Title: SPART (Spartin), Homo sapiens (entries 1 to 245 of 735)

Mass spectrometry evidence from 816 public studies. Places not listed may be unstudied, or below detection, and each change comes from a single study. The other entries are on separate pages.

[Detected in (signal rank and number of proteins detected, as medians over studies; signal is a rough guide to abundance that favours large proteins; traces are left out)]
* K029A cells | rank 580 of 6600 (1 study)
* U1 cells (Homo sapiens with Human immunodeficiency virus 1) | rank 580 of 6400 (1 study)
* SEM cells | rank 660 of 8100 (1 study)
* anterior lens capsule | rank 560 of 5500 (1 study)
* Huh7 xenograft tumor (Homo sapiens with Mus musculus) | rank 510 of 4400 (1 study)
* SGBS preadipocytes | rank 480 of 2600 (1 study)
* pericytes (Homo sapiens with Severe acute respiratory syndrome coronavirus 2) | rank 810 of 6500 (1 study)
* Flp-In 293 cells | rank 900 of 7700 (1 study)
* pericytes (Homo sapiens with Human immunodeficiency virus 1 with Severe acute respiratory syndrome coronavirus 2) | rank 840 of 6500 (1 study)
* A673 cells | rank 820 of 5900 (2 studies, 630 to 1000)
* glioblastoma cells | rank 920 of 7200 (3 studies, 690 to 2600)
* WM239A cells | rank 920 of 7200 (1 study)
* A-498 cells | rank 810 of 5300 (2 studies, 720 to 900)
* bronchoalveolar lavage fluid | rank 750 of 4600 (1 study)
* OCI cells | rank 590 of 2900 (1 study)
* iPSC-derived retinal pigment epithelium | rank 970 of 7600 (1 study)
* cholangiocytes | rank 990 of 7500 (1 study)
* SIG-M5 cells | rank 890 of 5800 (1 study)
* 1BR3-hTERT cells | rank 1000 of 7400 (1 study)
* fibroblasts (Homo sapiens with human cytomegalovirus) | rank 980 of 6600 (1 study)
* HFFF2 cells (Homo sapiens with Human betaherpesvirus 5) | rank 1000 of 6800 (1 study)
* SaOS-2 cells | rank 900 of 5400 (2 studies, 670 to 1100)
* OCI-AML5 cells | rank 980 of 5900 (1 study)
* HAP1 cells | rank 1100 of 7000 (12 studies, middle half 870 to 1300)
* PLB-985 cells | rank 1000 of 5900 (1 study)
* Flp-In T-REx 293 cells | rank 1200 of 8300 (1 study)
* foreskin fibroblasts | rank 1100 of 7200 (1 study)
* Mast97 cells | rank 1200 of 8700 (1 study)
* HFFF2 cells | rank 1100 of 6700 (1 study)
* T-REx-293 cells | rank 1100 of 7100 (2 studies, 1000 to 1200)
* prefrontal cortex | rank 1200 of 8500 (1 study)
* NB1 cells | rank 1200 of 8300 (2 studies, 740 to 1700)
* hTERT RPE-1 cells | rank 1100 of 7100 (3 studies, 710 to 1600)
* pericytes | rank 1100 of 6500 (1 study)
* MAST109 cells | rank 1300 of 8700 (1 study)
* osteoblasts | rank 1200 of 7100 (1 study)
* renal proximal tubular epithelial cells (Homo sapiens with BK polyomavirus) | rank 1200 of 7500 (1 study)
* Ewing sarcoma xenograft tumors (Homo sapiens with Mus musculus) | rank 1100 of 5600 (1 study)
* SUM159PT cells | rank 1100 of 5600 (5 studies, 700 to 2600)
* 1321N1 cells | rank 1500 of 11000 (1 study)
* HLE-B3 cells | rank 980 of 4600 (1 study)
* U937 cells | rank 1100 of 5400 (6 studies, 740 to 1500)
* CHME3 cells | rank 890 of 3800 (1 study)
* kidney tubular epithelial cells | rank 1400 of 9200 (1 study)
* EOL-1 cells | rank 1100 of 5900 (1 study)
* retinal pigment epithelium | rank 1200 of 7100 (1 study)
* fibroblasts (Homo sapiens with Murine respirovirus) | rank 1300 of 7300 (1 study)
* renal proximal tubular epithelial cells | rank 1300 of 7500 (1 study)
* JHOC-5 cells | rank 1200 of 6900 (2 studies, 1200 to 1300)
* SK-MEL-28 cells | rank 1600 of 11000 (1 study)
* SiHa cells (Homo sapiens with Human papillomavirus type 16) | rank 970 of 3900 (1 study)
* 293T cells (Homo sapiens with Severe acute respiratory syndrome coronavirus 2) | rank 1400 of 7600 (1 study)
* MRC-5 cells (Homo sapiens with Simian adenovirus Y25 with Severe acute respiratory syndrome coronavirus 2) | rank 1200 of 5900 (1 study)
* 92-1 cells | rank 860 of 2900 (1 study)
* giant cell tumor of bone cells | rank 1300 of 7000 (1 study)
* Mono-Mac-6 cells | rank 1200 of 6000 (1 study)
* KURAMOCHI cells | rank 1100 of 5100 (1 study)
* osteosarcoma cells | rank 1400 of 7100 (1 study)
* aortic endothelial cells | rank 1300 of 6100 (2 studies, 840 to 1700)
* aortic smooth muscle cells | rank 1200 of 5300 (1 study)
* valve interstitial cells | rank 1500 of 7600 (1 study)
* HL-60 cells | rank 1200 of 5400 (5 studies, 890 to 1600)
* OV81.2 cells | rank 1400 of 7200 (1 study)
* MM6 cells | rank 1300 of 5900 (1 study)
* mesangial cells | rank 1400 of 6800 (1 study)
* TEX cells | rank 1400 of 6800 (1 study)
* HCA2 fibroblasts | rank 780 of 2000 (1 study)
* HEK293 Flp-In cells | rank 1600 of 8400 (1 study)
* skin-derived mast cells | rank 1100 of 4100 (1 study)
* A549 cells (Homo sapiens with Severe acute respiratory syndrome coronavirus 2) | rank 1200 of 4500 (3 studies, 1100 to 2200)
* brain endothelial cells | rank 1700 of 8500 (1 study)
* HFFF-TERT fibroblasts (Homo sapiens with Human betaherpesvirus 5) | rank 1500 of 7000 (2 studies, 1400 to 1700)
* A549-ACE2 cells (Homo sapiens with Severe acute respiratory syndrome coronavirus 2) | rank 1400 of 5700 (3 studies, 1200 to 3300)
* lentoid bodies | rank 1700 of 8700 (1 study)
* HFFF-TERT fibroblasts (Homo sapiens with Vaccinia virus) | rank 1500 of 6900 (2 studies, 1300 to 1700)
* NB4 cells | rank 1400 of 6000 (1 study)
* MEL202 R625G-DEG cells | rank 1600 of 7900 (1 study)
* HFFF-TERT fibroblasts | rank 1500 of 6900 (2 studies, 1400 to 1700)
* ES-2 cells | rank 1300 of 4800 (1 study)
* trophectoderm-like cells | rank 1700 of 8600 (1 study)
* OKF6/TERT1 cells | rank 1200 of 4100 (1 study)
* KCNR cells | rank 1700 of 8700 (1 study)
* TIG-3 cells | rank 1500 of 6700 (1 study)
* PNT1A cells | rank 1400 of 5300 (1 study)
* A549 cells (Homo sapiens with Simian adenovirus Y25 with Severe acute respiratory syndrome coronavirus 2) | rank 1500 of 6400 (1 study)
* MNT-1 cells | rank 1400 of 5800 (2 studies, 910 to 1900)
* RCC4 cells | rank 1500 of 6300 (1 study)
* kidney endothelial cells | rank 1700 of 8500 (1 study)
* SCaBER cells | rank 1400 of 5400 (1 study)
* adrenal gland | rank 1600 of 6900 (2 studies, 1500 to 1700)
* A549-ACE2 cells | rank 1400 of 5700 (3 studies, 1200 to 3500)
* meibomian gland carcinoma cells | rank 1200 of 3800 (1 study)
* brain microvascular endothelial cells | rank 1400 of 5300 (3 studies, 1300 to 1900)
* tumor | rank 1500 of 6200 (1 study)
* embryonic stem cells | rank 1600 of 7200 (5 studies, 1500 to 2700)
* ChiPS4 cells | rank 1200 of 3900 (1 study)
* SKM-1 cells | rank 1500 of 6000 (1 study)
* low-grade serous ovarian carcinoma cell lines | rank 1400 of 5500 (1 study)
* SK-MEL-239 cells | rank 1300 of 4700 (1 study)
* pluripotent stem cells | rank 1500 of 5600 (1 study)
* dermal fibroblasts | rank 1500 of 5700 (8 studies, middle half 1300 to 1900)
* OCI-AML3 cells | rank 1300 of 4100 (3 studies, 500 to 1900)
* KGN cells | rank 1300 of 4100 (3 studies, 1000 to 1700)
* MO3.13 cells | rank 1100 of 3200 (1 study)
* midbrain organoids | rank 1600 of 6300 (1 study)
* A1847 cells | rank 1300 of 4400 (1 study)
* JJN-3 cells | rank 1900 of 8400 (1 study)
* premotor cortex | rank 1200 of 3700 (1 study)
* endothelial cells | rank 1300 of 4300 (1 study)
* MD55A3 cells | rank 1800 of 7700 (1 study)
* UPMM2 cells | rank 1100 of 3000 (1 study)
* RPTEC/TERT1 cells | rank 1200 of 3300 (2 studies, 1100 to 1200)
* liver sinusoidal endothelial cells | rank 1700 of 6800 (1 study)
* iPSC-derived astrocytes (Homo sapiens with JC polyomavirus) | rank 1800 of 7600 (1 study)
* THP-1 cells | rank 1600 of 5900 (12 studies, middle half 1400 to 2000)
* MOLM-13 cells | rank 1600 of 5800 (3 studies, 1500 to 1900)
* SCC13 cells | rank 1400 of 4400 (1 study)
* cerebellar cortex | rank 800 of 1500 (1 study)
* LM3 cells | rank 1500 of 5300 (1 study)
* ARPE-19 cells | rank 1700 of 6600 (2 studies, 1500 to 1800)
* HT-1080 cells | rank 1500 of 5000 (5 studies, 830 to 1900)
* WM-266-4 cells | rank 1000 of 2500 (1 study)
* bone marrow mesenchymal stem cells | rank 1500 of 5500 (2 studies, 1200 to 1900)
* lung endothelial cells | rank 1900 of 8500 (1 study)
* OCI-AML2 cells | rank 1500 of 5200 (2 studies, 1200 to 1900)
* bone marrow mesenchymal progenitor cells | rank 1200 of 3500 (1 study)
* cardiac endothelial cells | rank 1900 of 8400 (1 study)
* SK-MEL-147 cells | rank 1900 of 8000 (1 study)
* ACHN cells | rank 1200 of 3400 (1 study)
* C-28/I2 cells | rank 1300 of 3800 (1 study)
* cartilage chondrocytes | rank 1200 of 3100 (1 study)
* fibroblasts (Homo sapiens with Human betaherpesvirus 5) | rank 1800 of 6900 (1 study)
* AC16 cells (Homo sapiens with Severe acute respiratory syndrome coronavirus 2) | rank 1400 of 4400 (1 study)
* placenta barrier model | rank 1800 of 7000 (1 study)
* KG-1 cells | rank 1700 of 6000 (1 study)
* CD34+ hematopoietic stem/progenitor cells | rank 1800 of 7000 (1 study)
* skeletal muscle myotubes | rank 1300 of 3400 (2 studies, 950 to 1600)
* coronary artery endothelial cells | rank 1500 of 4700 (3 studies, 1200 to 2000)
* Caki-1 cells | rank 1300 of 3400 (1 study)
* T-ALL cells | rank 1900 of 7500 (1 study)
* hematopoietic stem cells | rank 1300 of 3500 (1 study)
* HUVEC | rank 1700 of 6000 (7 studies, 1100 to 3200)
* umbilical vein endothelial cells | rank 1700 of 5600 (4 studies, 1100 to 3000)
* iPSC-derived cardiomyocytes | rank 1800 of 6400 (4 studies, 1300 to 3100)
* 293T cells | rank 1600 of 5400 (2 studies, 1300 to 2000)
* mesenchymal stem cells | rank 1800 of 6300 (3 studies, 1100 to 1900)
* liver endothelial cells | rank 2000 of 8400 (1 study)
* MDA-MB-231-LM2 cells | rank 1700 of 5600 (1 study)
* ME-1 cells | rank 1700 of 5800 (1 study)
* cultured breast cell line | rank 1900 of 6900 (1 study)
* RS4;11 cells | rank 1700 of 5800 (1 study)
* urothelial cells (Homo sapiens with BK polyomavirus) | rank 2000 of 7500 (1 study)
* nasal mucosa | rank 1400 of 4000 (1 study)
* astrocytes (Homo sapiens with Severe acute respiratory syndrome coronavirus 2) | rank 1700 of 5600 (1 study)
* skeletal muscle | rank 1600 of 4900 (2 studies, 680 to 2500)
* bone marrow mesenchymal stromal cells | rank 1700 of 5800 (1 study)
* OMM2.5 cells | rank 1300 of 3400 (1 study)
* monocyte-derived macrophages | rank 1700 of 5700 (5 studies, 1200 to 2900)
* HEK293T cells | rank 1700 of 5300 (44 studies, middle half 1200 to 2000)
* NT2 cells | rank 1800 of 6100 (2 studies, 1000 to 2600)
* PL-21 cells | rank 1800 of 5700 (1 study)
* UPMM3 cells | rank 1300 of 3200 (1 study)
* bone marrow | rank 1400 of 3800 (2 studies, 1000 to 1900)
* HEL92.1.7 cells | rank 1800 of 5800 (1 study)
* ovarian clear cell carcinoma cells | rank 1800 of 6100 (1 study)
* OMM2.3 cells | rank 1400 of 3300 (1 study)
* IMR-90 cells | rank 2000 of 7500 (1 study)
* bone marrow stromal stem cells | rank 1400 of 3700 (1 study)
* MV4-11 cells | rank 1900 of 6300 (6 studies, 1100 to 2500)
* LPS141 cells | rank 1900 of 6600 (1 study)
* dental pulp stem cells | rank 1600 of 4400 (1 study)
* RPE1 cells | rank 1500 of 3800 (4 studies, 930 to 2000)
* embryoid bodies | rank 2000 of 7200 (1 study)
* iPSC-derived neuronal cells | rank 2100 of 7600 (1 study)
* urothelial cells | rank 2100 of 7500 (1 study)
* cerebral cortex | rank 1800 of 5500 (4 studies, 1600 to 3500)
* blood outgrowth endothelial cells | rank 2200 of 8300 (1 study)
* HK-2 cells (Homo sapiens with Severe acute respiratory syndrome coronavirus 2) | rank 1600 of 4300 (1 study)
* HEK293 cells | rank 1900 of 6100 (43 studies, middle half 1400 to 2400)
* substantia nigra | rank 1700 of 4800 (3 studies, 660 to 2100)
* articular chondrocytes | rank 2100 of 7200 (1 study)
* iPSC-derived myoblasts | rank 1800 of 5700 (1 study)
* parietal cortex | rank 1500 of 3700 (1 study)
* hippocampus | rank 1600 of 4200 (3 studies, 1500 to 1800)
* microglia | rank 2100 of 7200 (1 study)
* iPSC-derived cardioids | rank 1700 of 4600 (1 study)
* endometrial stromal cells | rank 880 of 1300 (1 study)
* dermal lymphatic endothelial cells | rank 1700 of 4600 (1 study)
* kidney tubulointerstitium | rank 2000 of 6800 (1 study)
* skin fibroblasts | rank 1600 of 4100 (9 studies, middle half 1200 to 2200)
* temporal lobe | rank 1500 of 3800 (1 study)
* MRC-5 cells | rank 1700 of 4700 (2 studies, 1200 to 2200)
* iPS cells | rank 2100 of 7100 (2 studies, 1900 to 2200)
* motor cortex | rank 1400 of 3000 (1 study)
* BT-549 cells | rank 1900 of 5900 (4 studies, 680 to 2600)
* hepatic stellate cells | rank 2000 of 6400 (1 study)
* tumor pericytes | rank 1900 of 5600 (1 study)
* CaOV3 cells | rank 1800 of 5000 (1 study)
* NT2-D1 cells | rank 1700 of 4800 (1 study)
* astrocytes (Homo sapiens with Human immunodeficiency virus 1 with Severe acute respiratory syndrome coronavirus 2) | rank 1900 of 5600 (1 study)
* SK-MEL-2 cells | rank 2000 of 6600 (1 study)
* hESC-derived organoids | rank 2100 of 7200 (1 study)
* MCF10A cells | rank 2000 of 6400 (6 studies, 1600 to 3000)
* AML cells | rank 2000 of 6000 (3 studies, 1700 to 2600)
* glioma stem cells | rank 2100 of 7000 (3 studies, 1900 to 3500)
* Tig120 fibroblasts | rank 1500 of 3500 (1 study)
* UMRC-2 cells | rank 1200 of 2400 (1 study)
* lung microvascular endothelial cells | rank 1700 of 4600 (1 study)
* KG-1a cells | rank 2000 of 6000 (1 study)
* SET-2 cells | rank 2000 of 5900 (1 study)
* proximal tubular epithelial cells | rank 2100 of 6400 (1 study)
* white matter | rank 1900 of 5200 (2 studies, 1700 to 2000)
* endothelial colony forming cells | rank 2400 of 8300 (1 study)
* CA1 region of hippocampus | rank 1900 of 5300 (1 study)
* DAOY cells | rank 2000 of 5900 (2 studies, 1400 to 2600)
* AC16 cells | rank 2100 of 6500 (2 studies)
* leukemic stem/progenitor cells | rank 2300 of 7800 (1 study)
* HFE145 cells | rank 1300 of 2400 (1 study)
* mature monocyte-derived dendritic cells | rank 1600 of 3800 (1 study)
* HaCaT cells (Homo sapiens with Human alphaherpesvirus 1) | rank 2000 of 5800 (1 study)
* induced pluripotent stem cells | rank 2300 of 7700 (15 studies, middle half 1000 to 3100)
* HEK293A cells | rank 1800 of 4400 (1 study)
* vertebra | rank 2000 of 5700 (1 study)
* LX-2 cells | rank 2300 of 7300 (2 studies, 1900 to 2700)
* HBEC3-KT cells | rank 1800 of 4600 (1 study)
* cortical organoids | rank 1900 of 4800 (3 studies, 1300 to 2200)
* kidney cortex | rank 2100 of 6200 (1 study)
* UT-7 cells | rank 2100 of 5900 (1 study)
* glioblastoma tumor | rank 1500 of 3100 (1 study)
* HFF-1 cells (Homo sapiens with Human betaherpesvirus 5) | rank 1900 of 5100 (1 study)
* astrocytes | rank 1900 of 4800 (2 studies, 1600 to 2100)
* differentiated neurons | rank 1500 of 3200 (1 study)
* entorhinal cortex | rank 1900 of 4800 (1 study)
* luminal progenitor cells | rank 2100 of 5800 (1 study)
* mature monocyte-derived dendritic cells (Homo sapiens with human herpesvirus 2) | rank 1700 of 3800 (1 study)
* U251 cells | rank 2000 of 5400 (3 studies, 1700 to 2200)
* KBM-7 cells | rank 2400 of 7500 (1 study)
* SK-OV-3 cells | rank 1800 of 4400 (4 studies, 990 to 2800)
* A375 cells | rank 2100 of 5900 (12 studies, middle half 1900 to 2300)
* neuroblastoma cells | rank 1100 of 1600 (1 study)
* medulla oblongata | rank 1500 of 2900 (1 study)
* hepatocyte-like cells | rank 1600 of 3300 (1 study)
* BeWo b30 cells | rank 1800 of 4000 (1 study)
* NCI-H292 cells | rank 2100 of 6000 (1 study)
* BJ-5ta cells | rank 2200 of 6400 (1 study)